## Danio rerio crip1 Cysteine-rich protein 1

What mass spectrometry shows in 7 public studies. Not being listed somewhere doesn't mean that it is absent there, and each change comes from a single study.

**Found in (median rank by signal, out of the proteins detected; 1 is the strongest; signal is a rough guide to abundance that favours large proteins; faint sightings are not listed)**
ventricle — no. 770 of 5000 (1 study)
endothelial cells — no. 590 of 2000 (1 study)
atrium — no. 1100 of 5300 (1 study)
larval trunk — no. 1300 of 5700 (1 study)
heart — no. 790 of 1200 (1 study)
eye — no. 1500 of 2700 (1 study)
embryo — no. 3500 of 7700 (1 study)

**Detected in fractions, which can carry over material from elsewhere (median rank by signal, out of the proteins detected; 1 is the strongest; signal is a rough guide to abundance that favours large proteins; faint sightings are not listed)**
lens, cortex — no. 410 of 1600 (1 study)